== Staphylococcus aureus SAUSA300_1631, Replication initiation and membrane attachment protein ==

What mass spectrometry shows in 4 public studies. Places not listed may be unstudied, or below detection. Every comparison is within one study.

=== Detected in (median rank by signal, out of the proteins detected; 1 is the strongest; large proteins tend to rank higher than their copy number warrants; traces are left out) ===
cultured cells | #1300 of 1900 (2 studies, 1200 to 1300)

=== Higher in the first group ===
growth in milk vs growth on BHI, in Staphylococcus aureus JE2 (MRSA) cultures grown on agar: 2.9× (n=5)

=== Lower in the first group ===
cefazolin (16 µg/mL) vs untreated, in Staphylococcus aureus USA300 JE2 cultures in BHI broth: 2× (n=3)